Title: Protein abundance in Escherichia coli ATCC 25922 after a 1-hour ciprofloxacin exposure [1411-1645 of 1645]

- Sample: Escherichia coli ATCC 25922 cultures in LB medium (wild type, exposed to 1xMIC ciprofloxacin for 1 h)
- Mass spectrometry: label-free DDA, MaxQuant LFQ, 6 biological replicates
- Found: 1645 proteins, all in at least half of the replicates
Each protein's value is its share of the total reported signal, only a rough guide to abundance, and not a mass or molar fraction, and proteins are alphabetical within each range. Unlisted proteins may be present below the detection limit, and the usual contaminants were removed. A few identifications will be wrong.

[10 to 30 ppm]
- acnA Aconitate hydratase AcnA [A0A4S5APA7]
- adeD Adenine deaminase [A0A4S4PMH3]
- amiB N-acetylmuramoyl-L-alanine amidase AmiB [A0A4S5ASB5]
- artP Arginine ABC transporter ATP-binding protein ArtP [A0A4S5ASJ7]
- barA Two-component sensor histidine kinase BarA [A0A4S5B5W5]
- cspD Cold shock-like protein CspD [A0A4S5B0V2]
- cysM Cysteine synthase B [A0A4S5AQF9]
- dedD Cell division protein DedD [A0A4S5B3Y0]
- dnaQ DNA polymerase III subunit epsilon [A0A4S5AMQ2]
- dtd D-tyrosyl-tRNA(Tyr) deacylase [A0A4S5AVE0]
- ebgR Transcriptional regulator EbgR [A0A4S4PR83]
- epmB EF-P beta-lysylation protein EpmB [A0A4S5B0X1]
- evgA Acid-sensing system DNA-binding response regulator EvgA [A0A4V3YUW1]
- FAZ83_00075 Sensor histidine kinase [A0A4S5B537]
- FAZ83_01425 Mannitol dehydrogenase family protein [A0A4S4PTR6]
- FAZ83_02340 DUF488 domain-containing protein [A0A4S5AZS0]
- FAZ83_02415 DUF1315 family protein [A0A4S4PSH1]
- FAZ83_02870 FAD-binding oxidoreductase [A0A4S5AZP2]
- FAZ83_03390 Dimethyl sulfoxide reductase subunit A [A0A4S5B6F3]
- FAZ83_03470 Helix-turn-helix domain-containing protein [A0A4S5B4V1]
- FAZ83_04275 Gfo/Idh/MocA family oxidoreductase [A0A4S5AYK8]
- FAZ83_04955 Cell division protein ZapE [A0A4S4PQ96]
- FAZ83_04970 Serine endoprotease DegS [A0A4S5B7B6]
- FAZ83_05875 Tyrosine recombinase XerD [A0A4S5AY71]
- FAZ83_06085 Metalloprotease LoiP [A0A4S5AY06]
- FAZ83_06330 Uncharacterized protein [A0A4V3YUN0]
- FAZ83_06350 Uncharacterized protein [A0A4S5B1E0]
- FAZ83_07445 tRNA/rRNA methyltransferase [A0A4S5AXH0]
- FAZ83_07600 Beta-barrel assembly-enhancing protease [A0A4S5B1H5]
- FAZ83_08705 Iron-sulfur cluster-binding protein [A0A4S5B4Q7]
- FAZ83_09260 Chorismate--pyruvate lyase [A0A4S5AW25]
- FAZ83_11260 Hydrolase [A0A4S4PNM6]
- FAZ83_11355 HlyD family secretion protein [A0A4S5AYY1]
- FAZ83_11480 Hemin ABC transporter substrate-binding protein [A0A4S4PPR7]
- FAZ83_12145 YccF domain-containing protein [A0A4S5AZ49]
- FAZ83_13135 Trifunctional nicotinamide-nucleotide adenylyltransferase/ribosylnicotinamide kinase/transcriptional regulator NadR [A0A4S4PLJ3]
- FAZ83_13195 DUF1198 domain-containing protein [A0A4S5ATL5]
- FAZ83_13965 Fimbrial chaperone protein FimC [A0A4S5B1U6]
- FAZ83_14830 YceI family protein [A0A4S5AT80]
- FAZ83_15240 Transporter [A0A4S4PNS7]
- FAZ83_16815 Lrp/AsnC family transcriptional regulator [A0A4V3YU11]
- FAZ83_16845 Uncharacterized protein [A0A4S5AY32]
- FAZ83_18140 DUF808 domain-containing protein [A0A4S5AQU8]
- FAZ83_18915 Potassium/proton antiporter [A0A4S5AQ68]
- FAZ83_18975 Fumarylacetoacetate hydrolase family protein [A0A4S5AYJ1]
- FAZ83_19100 IucA/IucC family siderophore biosynthesis protein [A0A4S5AWK0]
- FAZ83_20260 TIGR01620 family protein [A0A4S5APB4]
- FAZ83_20945 Voltage-gated potassium channel protein [A0A4S5ANP6]
- FAZ83_21960 GNAT family N-acetyltransferase [A0A4S5AM83]
- FAZ83_22535 Glutamine ABC transporter permease [A0A4S5AQ86]
- FAZ83_24380 Glycine zipper family protein [A0A4S5AQN5]
- FAZ83_25575 HNH nuclease family protein [A0A4V3YSS5]
- fbaB Class I fructose-bisphosphate aldolase [A0A4S5B7I6]
- fepB Fe2+-enterobactin ABC transporter substrate-binding protein [A0A4S5AVH4]
- folK 2-amino-4-hydroxy-6-hydroxymethyldihydropteridine diphosphokinase [A0A4S5B5H8]
- glgB 1,4-alpha-glucan branching enzyme [A0A4S5AV56]
- glpE Thiosulfate sulfurtransferase GlpE [A0A4S5B1J4]
- gltP Glutamate/aspartate:proton symporter GltP [A0A4S5AVU9]
- hemA Glutamyl-tRNA reductase [A0A4S5AQD4]
- hemW Heme chaperone HemW [A0A4S5B298]
- hisP Histidine ABC transporter ATP-binding protein HisP [A0A4S5B4R7]
- hlyD Secretion protein HlyD [A0A4S5ALH4]
- holD DNA polymerase III subunit psi [A0A4S4PLS3]
- hycI Hydrogenase maturation peptidase HycI [A0A4S5AX48]
- ilvA Threonine ammonia-lyase, biosynthetic [A0A4S5ATB4]
- kbp Potassium binding protein Kbp [A0A4S5ALM0]
- ldcA Muramoyltetrapeptide carboxypeptidase [A0A4S5AUY5]
- lplA Lipoate--protein ligase LplA [A0A4S5AU62]
- lptC LPS export ABC transporter periplasmic protein LptC [A0A4S5B792]
- metB Cystathionine gamma-synthase [A0A4S4PA56]
- mgtA Magnesium-translocating P-type ATPase [A0A4V3YU24]
- modC Molybdenum ABC transporter ATP-binding protein ModC [A0A4S5ATC5]
- mutM Bifunctional DNA-formamidopyrimidine glycosylase/DNA-(Apurinic or apyrimidinic site) lyase [A0A4S5AV08]
- narP Nitrate/nitrite response regulator protein NarP [A0A4S5B113]
- narX Nitrate/nitrite two-component system sensor histidine kinase NarX [A0A4S5AIL2]
- nlpA Lipoprotein NlpA [A0A4S5AM64]
- nuoK NADH-quinone oxidoreductase subunit NuoK [A0A4S5B0P7]
- ompF Porin OmpF [A0A4S5AYT2]
- osmY Molecular chaperone OsmY [A0A4S5AUE4]
- pabC Aminodeoxychorismate lyase [A0A4S5AI60]
- pcm Protein-L-isoaspartate O-methyltransferase [A0A4V6S6W9]
- plsC 1-acylglycerol-3-phosphate O-acyltransferase [A0A4V3YUP7]
- potF Spermidine/putrescine ABC transporter substrate-binding protein PotF [A0A4S5ASL0]
- purN Phosphoribosylglycinamide formyltransferase [A0A4S5AWJ5]
- pxpC 5-oxoprolinase subunit PxpC [A0A4V6S6W4]
- rfaP Lipopolysaccharide core heptose(I) kinase RfaP [A0A4S4PGQ6]
- rluA Bifunctional tRNA pseudouridine(32) synthase/23S rRNA pseudouridine(746) synthase RluA [A0A4V3YUK9]
- rluE 23S rRNA pseudouridine(2457) synthase RluE [A0A4S5AU90]
- rsmD 16S rRNA (Guanine(966)-N(2))-methyltransferase [A0A4S5AVB8]
- rutR HTH-type transcriptional regulator RutR [A0A4S5AW14]
- sapF Peptide ABC transporter ATP-binding protein SapF [A0A4S5AXI5]
- sufS Cysteine desulfurase SufS [A0A4S5AZQ7]
- topB DNA topoisomerase 3 [A0A4S5B610]
- tusE Sulfurtransferase TusE [A0A4S5AYQ3]
- uvrC Excinuclease ABC subunit UvrC [A0A4S5AU76]
- xseA Exodeoxyribonuclease VII large subunit [A0A4S4PIX7]
- yecC L-cystine ABC transporter ATP-binding protein YecC [A0A4S5AQY7]
- yojI Microcin J25 efflux ABC transporter YojI [A0A4V3YV10]
- yqiA Esterase YqiA [A0A4S5B1R6]

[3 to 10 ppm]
- allR HTH-type transcriptional repressor AllR [A0A4S5B258]
- ampE Beta-lactamase regulator AmpE [A0A4S5AX55]
- arnT Lipid IV(A) 4-amino-4-deoxy-L-arabinosyltransferase [A0A4S5B744]
- brnQ Branched-chain amino acid transporter carrier protein BrnQ [A0A4S5AG76]
- cedA Cell division activator CedA [A0A4S5AZL7]
- cirA Catecholate siderophore receptor CirA [A0A4S5B4A6]
- cmoM tRNA uridine 5-oxyacetic acid(34) methyltransferase CmoM [A0A4S5AZ78]
- codA Cytosine deaminase [A0A4S5B2X7]
- comR TetR family copper-responsive transcriptional repressor ComR [A0A4S5AJG9]
- csdA Cysteine desulfurase CsdA [A0A4S5B2J1]
- cusR Copper response regulator transcription factor CusR [A0A4S5AVH7]
- deoR DNA-binding transcriptional repressor DeoR [A0A4S5AYY8]
- dhaL Dihydroxyacetone kinase ADP-binding subunit DhaL [A0A4S5AVC0]
- dhbA 2,3-dihydro-2,3-dihydroxybenzoate dehydrogenase [A0A4S5AVH6]
- dkgA 2,5-didehydrogluconate reductase DkgA [A0A4S4PSM9]
- FAZ83_00070 Response regulator transcription factor [A0A4S5B0B4]
- FAZ83_00705 Flagella biosynthesis regulator Flk [A0A4S5B6Y8]
- FAZ83_01325 Cytochrome c-type biogenesis protein CcmH [A0A4S5B7A2]
- FAZ83_01365 DEAD/DEAH box helicase [A0A4S5B477]
- FAZ83_01490 Sugar kinase [A0A4S5B0Z3]
- FAZ83_01775 GntR family transcriptional regulator [A0A4S5B103]
- FAZ83_01785 ADP-ribosylglycohydrolase family protein [A0A4S5B988]
- FAZ83_02250 ATP-dependent DNA helicase [A0A4S5B3J8]
- FAZ83_02370 GGDEF domain-containing protein [A0A4S5B2Q6]
- FAZ83_02675 Fructosamine kinase family protein [A0A4S5B3R4]
- FAZ83_02985 Uncharacterized protein [A0A4S5B4M3]
- FAZ83_04185 G/U mismatch-specific DNA glycosylase [A0A4S5B528]
- FAZ83_04295 Altronate dehydratase [A0A4S5B549]
- FAZ83_04610 U32 family peptidase [A0A4S5AZ56]
- FAZ83_04885 Glutamate synthase small subunit [A0A4S5AZA6]
- FAZ83_04900 ROK family protein [A0A4S4PQM4]
- FAZ83_05020 AsmA2 domain-containing protein [A0A4S4PQ38]
- FAZ83_06815 Uncharacterized protein [A0A4S5B1H6]
- FAZ83_07190 Plasmid maintenance protein CcdB [A0A4S5B2A3]
- FAZ83_08320 DTW domain-containing protein [A0A4S4PM13]
- FAZ83_08650 Aldo/keto reductase [A0A4S5AW86]
- FAZ83_08675 Aldo/keto reductase [A0A4S4PRX9]
- FAZ83_09350 MmcQ/YjbR family DNA-binding protein [A0A4S5AVT0]
- FAZ83_10315 MmcQ/YjbR family DNA-binding protein [A0A4S5AVT8]
- FAZ83_10330 Aromatic amino acid transporter AroP [A0A4V3YUD4]
- FAZ83_11650 Uncharacterized protein [A0A4S5B164]
- FAZ83_13375 DUF937 domain-containing protein [A0A4S5AWY5]
- FAZ83_14005 Sulfatase [A0A4S5AXZ0]
- FAZ83_14040 Glutamate decarboxylase [A0A4S5AZW5]
- FAZ83_14475 MarR family transcriptional regulator [A0A4S5AZI6]
- FAZ83_14600 Uncharacterized protein [A0A4S5ASG6]
- FAZ83_14890 Gfo/Idh/MocA family oxidoreductase [A0A4S5AXR6]
- FAZ83_14930 Flagellar hook protein FlgE [A0A4S5AT94]
- FAZ83_15080 ATP-dependent endonuclease [A0A4S5ASM4]
- FAZ83_15150 Lipoprotein [A0A4S4PN34]
- FAZ83_15175 Arginine ABC transporter substrate-binding protein [A0A4S5AYX1]
- FAZ83_15545 Helix-turn-helix domain-containing protein [A0A4S5ASN2]
- FAZ83_16820 SmdA family multidrug ABC transporter permease/ATP-binding protein [A0A4S5AW69]
- FAZ83_16825 SmdB family multidrug efflux ABC transporter permease/ATP-binding protein [A0A4S5ARG7]
- FAZ83_17925 LysR family transcriptional regulator [A0A4S5AXA5]
- FAZ83_19415 AsmA family protein [A0A4S4YPJ3]
- FAZ83_19635 ABC transporter ATP-binding protein [A0A4V3YTV3]
- FAZ83_20250 LacI family transcriptional regulator [A0A4S4P7S4]
- FAZ83_20295 Alpha/beta hydrolase [A0A4S5AXG2]
- FAZ83_22330 Sigma D regulator [A0A4S5AUJ1]
- FAZ83_22490 Malate/lactate/ureidoglycolate dehydrogenase [A0A4S5AUF8]
- FAZ83_22580 Acetyltransferase YpeA [A0A4S4NQK3]
- FAZ83_22745 DUF1983 domain-containing protein [A0A4S5ALP8]
- FAZ83_23535 Divergent polysaccharide deacetylase family protein [A0A4S4PEZ3]
- FAZ83_24290 Uncharacterized protein [A0A4S5ANA8]
- flgH Flagellar basal body L-ring protein FlgH [A0A4V3YU52]
- fliG Flagellar motor switch protein FliG [A0A4S5AX44]
- fliL Flagellar basal body-associated protein FliL [A0A4S5AVB3]
- focA Formate transporter FocA [A0A4S5B0Z0]
- fumD Fumarate hydratase FumD [A0A4V3YUU6]
- gcvA Transcriptional regulator GcvA [A0A4S5AXL9]
- ghoS Type V toxin-antitoxin system endoribonuclease antitoxin GhoS [A0A4V3YUL3]
- gluQRS tRNA glutamyl-Q(34) synthetase GluQRS [A0A4S5AX29]
- gntK Gluconokinase [A0A4S5B3E4]
- gntT Gluconate transporter [A0A4S5AUZ5]
- gsiB Glutathione ABC transporter substrate-binding protein GsiB [A0A4S5ASS2]
- hda DnaA inactivator Hda [A0A4S5B0Y7]
- hemD Uroporphyrinogen-III synthase [A0A4S5AXJ9]
- lpxP Kdo(2)-lipid IV(A) palmitoleoyltransferase [A0A4S5B4E9]
- lrhA Transcriptional regulator LrhA [A0A4S5B0N9]
- lysA Diaminopimelate decarboxylase [A0A4S5B2L7]
- mepA Penicillin-insensitive murein endopeptidase [A0A4S5B5D2]
- mglA Galactose/methyl galactoside ABC transporter ATP-binding protein MglA [A0A4S5B5T0]
- mlc DNA-binding transcriptional repressor Mlc [A0A4V3YUU1]
- mnmH tRNA 2-selenouridine(34) synthase MnmH [A0A4S5B0J2]
- mutY A/G-specific adenine glycosylase [A0A4S5AYC6]
- nadK NAD(+) kinase [A0A4S5AQD3]
- nirD Nitrite reductase small subunit NirD [A0A4V3YUC8]
- pbgA Cardiolipin transport protein PbgA [A0A4S5B5P8]
- phoR Phosphate regulon sensor histidine kinase PhoR [A0A4S5ALR1]
- potC Spermidine/putrescine ABC transporter permease PotC [A0A4S5APP1]
- priA Primosomal protein N [A0A4S5AYQ0]
- queD 6-carboxytetrahydropterin synthase QueD [A0A4S5AVQ6]
- queG tRNA epoxyqueuosine(34) reductase QueG [A0A4S5AMK6]
- rbn Ribonuclease BN [A0A4S5B8V9]
- recC Exodeoxyribonuclease V subunit gamma [A0A4S5AXL6]
- recF DNA replication/repair protein RecF [A0A4S5ATK4]
- recQ ATP-dependent DNA helicase RecQ [A0A4S4P2T0]
- rimI Ribosomal-protein-alanine N-acetyltransferase [A0A4S5B2G7]
- rnhA Ribonuclease HI [A0A4S5ATB6]
- rsmJ 16S rRNA (Guanine(1516)-N(2))-methyltransferase RsmJ [A0A4V3YUA2]
- sanA Outer membrane permeability protein SanA [A0A4S5B955]
- sbcD Exonuclease subunit SbcD [A0A4S4P6H5]
- sitB Iron/manganese ABC transporter ATP-binding protein SitB [A0A4S5AUD3]
- slp Outer membrane lipoprotein Slp [A0A4V3YUB4]
- sufB Fe-S cluster assembly protein SufB [A0A4S5AZP3]
- tatD 3-5 ssDNA/RNA exonuclease TatD [A0A4S4PKN0]
- tdcA Transcriptional regulator TdcA [A0A4S5B2Y2]
- trpR Trp operon repressor [A0A4S5AM78]
- truC tRNA pseudouridine(65) synthase TruC [A0A4S5B2H4]
- tusB Sulfurtransferase complex subunit TusB [A0A4S5AYL3]
- tyrA Bifunctional chorismate mutase/prephenate dehydrogenase [A0A4S5AN19]
- wzc Tyrosine-protein kinase Wzc [A0A4S4PG98]
- yafV 2-oxoglutaramate amidase [A0A4S5B0I9]
- yaiW Surface-exposed outer membrane lipoprotein YaiW [A0A4S5B305]
- ybgC Tol-pal system-associated acyl-CoA thioesterase [A0A4S5AXL4]
- ybjI 5-amino-6-(5-phospho-D-ribitylamino)uracil phosphatase [A0A4S5ASL9]
- ydjY Protein YdjY [A0A4S4PSZ9]
- yeaE Methylglyoxal reductase YeaE [A0A4S5AZG0]
- yhdE Nucleoside triphosphate pyrophosphatase YhdE [A0A4S5B5J1]
- yiaJ IclR family transcriptional regulator YiaJ [A0A4S5AZL0]
- zntB Zinc transporter ZntB [A0A4S5ASG8]
- zraR Sigma-54-dependent response regulator transcription factor ZraR [A0A4S4P576]

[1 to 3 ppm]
- FAZ83_02225 CoA pyrophosphatase [A0A4S5AZQ5]
- FAZ83_08905 LacI family DNA-binding transcriptional regulator [A0A4S5AWE0]
- FAZ83_11485 Heme anaerobic degradation radical SAM methyltransferase ChuW/HutW [A0A4S5AUG9]
- FAZ83_14565 IMPACT family protein [A0A4S5B1K2]
- FAZ83_20275 L-Ala-D/L-Glu epimerase [A0A4S5ATX2]
- folB Bifunctional dihydroneopterin aldolase/7,8-dihydroneopterin epimerase [A0A4S5B516]
- lapB Lipopolysaccharide assembly protein LapB [A0A4S5APF6]
- mdtK Multidrug efflux MATE transporter MdtK [A0A4V3YUU0]
- metA Homoserine O-succinyltransferase [A0A4S5AHX9]
- murJ Murein biosynthesis integral membrane protein MurJ [A0A4V3YUA0]
- rstB Two-component system sensor histidine kinase RstB [A0A4S5B869]
- yhjD Inner membrane protein YhjD [A0A4S5B303]

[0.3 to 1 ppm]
- speF Ornithine decarboxylase SpeF [A0A4S4NZ92]